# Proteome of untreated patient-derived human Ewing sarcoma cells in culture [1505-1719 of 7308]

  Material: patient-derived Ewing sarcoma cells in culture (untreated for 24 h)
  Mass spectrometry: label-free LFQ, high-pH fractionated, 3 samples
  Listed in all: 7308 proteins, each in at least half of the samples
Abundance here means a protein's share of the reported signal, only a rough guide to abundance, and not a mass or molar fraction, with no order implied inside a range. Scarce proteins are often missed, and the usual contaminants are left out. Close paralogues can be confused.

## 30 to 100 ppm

| gene name | accession | protein |
| --- | --- | --- |
| AASDHPPT | Q9NRN7 | L-aminoadipate-semialdehyde dehydrogenase-phosphopantetheinyl transferase |
| ACOX1 | Q15067 | Peroxisomal acyl-coenzyme A oxidase 1 |
| ACP1 | P24666 | Low molecular weight phosphotyrosine protein phosphatase |
| AFDN | P55196 | Afadin |
| AGK | Q53H12 | Acylglycerol kinase, mitochondrial |
| AHCYL1 | O43865 | S-adenosylhomocysteine hydrolase-like protein 1 |
| AK1 | P00568 | Adenylate kinase isoenzyme 1 |
| AKAP9 | Q99996 | A-kinase anchor protein 9 |
| ANXA7 | P20073 | Annexin A7 |
| ARHGAP17 | Q68EM7 | Rho GTPase-activating protein 17 |
| ASCC3 | Q8N3C0 | Activating signal cointegrator 1 complex subunit 3 |
| ASPH | Q12797 | Aspartyl/asparaginyl beta-hydroxylase |
| ASPSCR1 | Q9BZE9 | Tether containing UBX domain for GLUT4 |
| ATP6V1H | Q9UI12 | V-type proton ATPase subunit H |
| BTF3L4 | Q96K17 | Transcription factor BTF3 homolog 4 |
| CADPS2 | F8W8P5 | Calcium dependent secretion activator 2 |
| CALD1 | Q05682 | Caldesmon |
| CAPNS1 | P04632 | Calpain small subunit 1 |
| CARM1 | Q86X55 | Histone-arginine methyltransferase CARM1 |
| CBFB | Q13951 | Core-binding factor subunit beta |
| CBR3 | O75828 | Carbonyl reductase [NADPH] 3 |
| CCDC50 | Q8IVM0 | Coiled-coil domain-containing protein 50 |
| CD151 | P48509 | CD151 antigen |
| CD320 | Q9NPF0 | CD320 antigen |
| CD44 | P16070 | CD44 antigen |
| CD59 | P13987 | CD59 glycoprotein |
| CD81 | P60033 | CD81 antigen |
| CDK11B | P21127 | Cyclin-dependent kinase 11B |
| CDK2 | P24941 | Cyclin-dependent kinase 2 |
| CDV3 | Q9UKY7 | Protein CDV3 homolog |
| CFL2 | Q9Y281 | Cofilin-2 |
| CGGBP1 | Q9UFW8 | CGG triplet repeat-binding protein 1 |
| CHID1 | Q9BWS9 | Chitinase domain-containing protein 1 |
| CHMP2A | O43633 | Charged multivesicular body protein 2a |
| CLASP1 | Q7Z460 | CLIP-associating protein 1 |
| CLTB | P09497 | Clathrin light chain B |
| COA7 | Q96BR5 | Cytochrome c oxidase assembly factor 7 |
| COPE | O14579 | Coatomer subunit epsilon |
| COPS5 | Q92905 | COP9 signalosome complex subunit 5 |
| COX6B1 | P14854 | Cytochrome c oxidase subunit 6B1 |
| CPNE1 | Q99829 | Copine-1 |
| CPSF1 | Q10570 | Cleavage and polyadenylation specificity factor subunit 1 |
| CPSF7 | Q8N684 | Cleavage and polyadenylation specificity factor subunit 7 |
| CPT1A | P50416 | Carnitine O-palmitoyltransferase 1, liver isoform |
| CRTAP | O75718 | Cartilage-associated protein |
| CUL5 | Q93034 | Cullin-5 |
| CZIB | Q9NWV4 | CXXC motif containing zinc binding protein |
| DCXR | Q7Z4W1 | L-xylulose reductase |
| DDX24 | Q9GZR7 | ATP-dependent RNA helicase DDX24 |
| DDX27 | Q96GQ7 | Probable ATP-dependent RNA helicase DDX27 |
| DENR | O43583 | Density-regulated protein |
| DLG2 | Q15700 | Disks large homolog 2 |
| DNAAF5 | Q86Y56 | Dynein axonemal assembly factor 5 |
| DNAJB1 | P25685 | DnaJ homolog subfamily B member 1 |
| DNAJB11 | Q9UBS4 | DnaJ homolog subfamily B member 11 |
| EBP | Q15125 | 3-beta-hydroxysteroid-Delta(8),Delta(7)-isomerase |
| ECE1 | P42892 | Endothelin-converting enzyme 1 |
| ECHS1 | P30084 | Enoyl-CoA hydratase, mitochondrial |
| EDC3 | Q96F86 | Enhancer of mRNA-decapping protein 3 |
| EDF1 | O60869 | Endothelial differentiation-related factor 1 |
| EHD1 | Q9H4M9 | EH domain-containing protein 1 |
| EIF2AK2 | P19525 | Interferon-induced, double-stranded RNA-activated protein kinase |
| EPN1 | Q9Y6I3 | Epsin-1 |
| ERLIN2 | O94905 | Erlin-2 |
| EXOSC10 | Q01780 | Exosome complex component 10 |
| FABP4 | P15090 | Fatty acid-binding protein, adipocyte |
| FAT4 | Q6V0I7 | Protocadherin Fat 4 |
| FIP1L1 | Q6UN15 | Pre-mRNA 3'-end-processing factor FIP1 |
| FKBP15 | Q5T1M5 | FK506-binding protein 15 |
| FKBP2 | P26885 | Peptidyl-prolyl cis-trans isomerase FKBP2 |
| FREM2 | Q5SZK8 | FRAS1-related extracellular matrix protein 2 |
| FZD1 | Q9UP38 | Frizzled-1 |
| GALNT2 | Q10471 | Polypeptide N-acetylgalactosaminyltransferase 2 |
| GAPVD1 | Q14C86 | GTPase-activating protein and VPS9 domain-containing protein 1 |
| GIPC1 | O14908 | PDZ domain-containing protein GIPC1 |
| GLOD4 | F6TLX2 |  |
| GNE | Q9Y223 | Bifunctional UDP-N-acetylglucosamine 2-epimerase/N-acetylmannosamine kinase |
| GOLGA2 | Q08379 | Golgin subfamily A member 2 |
| GRIPAP1 | Q4V328 | GRIP1-associated protein 1 |
| GRSF1 | Q12849 | G-rich sequence factor 1 |
| GRWD1 | Q9BQ67 | Glutamate-rich WD repeat-containing protein 1 |
| GSTK1 | Q9Y2Q3 | Glutathione S-transferase kappa 1 |
| H3-3A/H3-5 | P84243 | Histone H3.3 |
| HAGH | Q16775 | Hydroxyacylglutathione hydrolase, mitochondrial |
| HEBP1 | Q9NRV9 | Heme-binding protein 1 |
| HK2 | P52789 | Hexokinase-2 |
| HMGCL | P35914 | Hydroxymethylglutaryl-CoA lyase, mitochondrial |
| HPRT1 | P00492 | Hypoxanthine-guanine phosphoribosyltransferase |
| HSPA4L | O95757 | Heat shock 70 kDa protein 4L |
| HTATSF1 | O43719 | 17S U2 SnRNP complex component HTATSF1 |
| IKBIP | Q70UQ0 | Inhibitor of nuclear factor kappa-B kinase-interacting protein |
| INTS11 | Q5TA45 | Integrator complex subunit 11 |
| IRF2BPL | Q9H1B7 | Probable E3 ubiquitin-protein ligase IRF2BPL |
| IST1 | P53990 | IST1 homolog |
| ITM2B | Q9Y287 | Integral membrane protein 2B |
| ITM2C | Q9NQX7 | Integral membrane protein 2C |
| IVD | P26440 | Isovaleryl-CoA dehydrogenase, mitochondrial |
| JPT2 | Q9H910 | Jupiter microtubule associated homolog 2 |
| KIF1B | O60333 | Kinesin-like protein KIF1B |
| KNTC1 | P50748 | Kinetochore-associated protein 1 |
| KYAT3 | Q6YP21 | Kynurenine--oxoglutarate transaminase 3 |
| LINGO1 | Q96FE5 | Leucine-rich repeat and immunoglobulin-like domain-containing nogo receptor-interacting protein 1 |
| LMAN2 | Q12907 | Vesicular integral-membrane protein VIP36 |
| LNPEP | Q9UIQ6 | Leucyl-cystinyl aminopeptidase |
| LUZP1 | Q86V48 | Leucine zipper protein 1 |
| LZIC | Q8WZA0 | Protein LZIC |
| MAD1L1 | Q9Y6D9 | Mitotic spindle assembly checkpoint protein MAD1 |
| MAP2K1 | Q02750 | Dual specificity mitogen-activated protein kinase kinase 1 |
| MOV10 | Q9HCE1 | Helicase MOV-10 |
| MPZL1 | O95297 | Myelin protein zero-like protein 1 |
| MRE11 | P49959 | Double-strand break repair protein MRE11 |
| MRPL9 | Q9BYD2 | Large ribosomal subunit protein bL9m |
| MRPS16 | Q9Y3D3 | Small ribosomal subunit protein bS16m |
| MRTO4 | Q9UKD2 | mRNA turnover protein 4 homolog |
| MTR | Q99707 | Methionine synthase |
| MYO1C | O00159 | Unconventional myosin-Ic |
| NAGK | Q9UJ70 | N-acetyl-D-glucosamine kinase |
| NBR1 | Q14596 | Next to BRCA1 gene 1 protein |
| NCAPG | Q9BPX3 | Condensin complex subunit 3 |
| NCAPH | Q15003 | Condensin complex subunit 2 |
| NCLN | Q969V3 | BOS complex subunit NCLN |
| NDUFA5 | Q16718 | NADH dehydrogenase [ubiquinone] 1 alpha subcomplex subunit 5 |
| NUDCD1 | Q96RS6 | NudC domain-containing protein 1 |
| NUDT5 | Q9UKK9 | ADP-sugar pyrophosphatase |
| NUP107 | P57740 | Nuclear pore complex protein Nup107 |
| NUP153 | P49790 | Nuclear pore complex protein Nup153 |
| NUP35 | Q8NFH5 | Nucleoporin NUP35 |
| OAS3 | Q9Y6K5 | 2'-5'-oligoadenylate synthase 3 |
| OCIAD1 | Q9NX40 | OCIA domain-containing protein 1 |
| PAIP1 | Q9H074 | Polyadenylate-binding protein-interacting protein 1 |
| PANK4 | Q9NVE7 | 4'-phosphopantetheine phosphatase |
| PDAP1 | Q13442 | 28 kDa heat- and acid-stable phosphoprotein |
| PDHA1 | P08559 | Pyruvate dehydrogenase E1 component subunit alpha, somatic form, mitochondrial |
| PEF1 | Q9UBV8 | Peflin |
| PELP1 | Q8IZL8 | Proline-, glutamic acid- and leucine-rich protein 1 |
| PHF20L1 | A8MW92 | PHD finger protein 20-like protein 1 |
| PHF3 | Q92576 | PHD finger protein 3 |
| PICALM | Q13492 | Phosphatidylinositol-binding clathrin assembly protein |
| PLS3 | P13797 | Plastin-3 |
| PMVK | Q15126 | Phosphomevalonate kinase |
| POFUT1 | Q9H488 | GDP-fucose protein O-fucosyltransferase 1 |
| POGLUT3 | Q7Z4H8 | Protein O-glucosyltransferase 3 |
| POLD1 | P28340 | DNA polymerase delta catalytic subunit |
| POR | P16435 | NADPH--cytochrome P450 reductase |
| PPA2 | Q9H2U2 | Inorganic pyrophosphatase 2, mitochondrial |
| PPP1R2/PPP1R2B | P41236 | Protein phosphatase inhibitor 2 |
| PPP1R7 | Q15435 | Protein phosphatase 1 regulatory subunit 7 |
| PPP4R3A | Q6IN85 | Serine/threonine-protein phosphatase 4 regulatory subunit 3A |
| PPP6C | O00743 | Serine/threonine-protein phosphatase 6 catalytic subunit |
| PRKAA1 | Q13131 | 5'-AMP-activated protein kinase catalytic subunit alpha-1 |
| PRKAR2B | P31323 | cAMP-dependent protein kinase type II-beta regulatory subunit |
| PRKCA | P17252 | Protein kinase C alpha type |
| PRKRA | O75569 | Interferon-inducible double-stranded RNA-dependent protein kinase activator A |
| PRNP | P04156 | Major prion protein |
| PRPF3 | O43395 | U4/U6 small nuclear ribonucleoprotein Prp3 |
| PRRC1 | Q96M27 | Protein PRRC1 |
| PSMD10 | O75832 | 26S proteasome non-ATPase regulatory subunit 10 |
| PTBP2 | Q9UKA9 | Polypyrimidine tract-binding protein 2 |
| PTMS | P20962 | Parathymosin |
| PUM1 | Q14671 | Pumilio homolog 1 |
| QSOX2 | Q6ZRP7 | Sulfhydryl oxidase 2 |
| RAD21 | O60216 | Double-strand-break repair protein rad21 homolog |
| RAE1 | P78406 | mRNA export factor RAE1 |
| RBM12 | Q9NTZ6 | RNA-binding protein 12 |
| RELA | Q04206 | Transcription factor p65 |
| RNF20 | Q5VTR2 | E3 ubiquitin-protein ligase BRE1A |
| RPAP3 | Q9H6T3 | RNA polymerase II-associated protein 3 |
| RPL35 | P42766 | Large ribosomal subunit protein uL29 |
| RPL37A | P61513 | Large ribosomal subunit protein eL43 |
| RWDD4 | Q6NW29 | RWD domain-containing protein 4 |
| SAFB2 | Q14151 | Scaffold attachment factor B2 |
| SCCPDH | Q8NBX0 | Saccharopine dehydrogenase-like oxidoreductase |
| SCRIB | Q14160 | Protein scribble homolog |
| SCYL2 | Q6P3W7 | SCY1-like protein 2 |
| SEC23B | Q15437 | Protein transport protein Sec23B |
| SKIC2 | Q15477 | Superkiller complex protein 2 |
| SLC16A3 | O15427 | Monocarboxylate transporter 4 |
| SLC25A1 | P53007 | Tricarboxylate transport protein, mitochondrial |
| SLC25A11 | Q02978 | Mitochondrial 2-oxoglutarate/malate carrier protein |
| SLC25A24 | Q6NUK1 | Mitochondrial adenyl nucleotide antiporter SLC25A24 |
| SLC7A5 | Q01650 | Large neutral amino acids transporter small subunit 1 |
| SLK | Q9H2G2 | STE20-like serine/threonine-protein kinase |
| SMARCE1 | Q969G3 | SWI/SNF-related matrix-associated actin-dependent regulator of chromatin subfamily E member 1 |
| SNRPE | P62304 | Small nuclear ribonucleoprotein E |
| SNX5 | Q9Y5X3 | Sorting nexin-5 |
| SRSF10 | O75494 | Serine/arginine-rich splicing factor 10 |
| SRSF11 | Q05519 | Serine/arginine-rich splicing factor 11 |
| SSR4 | P51571 | Translocon-associated protein subunit delta |
| STAM | Q92783 | Signal transducing adapter molecule 1 |
| STUB1 | Q9UNE7 | E3 ubiquitin-protein ligase CHIP |
| SUGP2 | Q8IX01 | SURP and G-patch domain-containing protein 2 |
| SUMF2 | Q8NBJ7 | Inactive C-alpha-formylglycine-generating enzyme 2 |
| SUMO1 | P63165 | Small ubiquitin-related modifier 1 |
| SYN1 | P17600 | Synapsin-1 |
| SYPL1 | C9JYN0 | Synaptophysin like 1 |
| SYT1 | P21579 | Synaptotagmin-1 |
| SYT11 | Q9BT88 | Synaptotagmin-11 |
| THOC2 | Q8NI27 | THO complex subunit 2 |
| THOC3 | Q96J01 | THO complex subunit 3 |
| TIA1 | P31483 | Cytotoxic granule associated RNA binding protein TIA1 |
| TIPRL | O75663 | TIP41-like protein |
| TOR1AIP1 | Q5JTV8 | Torsin-1A-interacting protein 1 |
| TPP2 | P29144 | Tripeptidyl-peptidase 2 |
| TRIP6 | Q15654 | Thyroid receptor-interacting protein 6 |
| TRIR | Q9BQ61 | Telomerase RNA component interacting RNase |
| UBE3A | Q05086 | Ubiquitin-protein ligase E3A |
| UFC1 | Q9Y3C8 | Ubiquitin-fold modifier-conjugating enzyme 1 |
| UGDH | O60701 | UDP-glucose 6-dehydrogenase |
| UMPS | P11172 | Uridine 5'-monophosphate synthase |
| UQCRB | P14927 | Cytochrome b-c1 complex subunit 7 |
| UROD | P06132 | Uroporphyrinogen decarboxylase |
| WDR12 | Q9GZL7 | Ribosome biogenesis protein WDR12 |
| WDR5 | P61964 | WD repeat-containing protein 5 |
| ZC3H14 | Q6PJT7 | Zinc finger CCCH domain-containing protein 14 |
| ZFR | Q96KR1 | Zinc finger RNA-binding protein |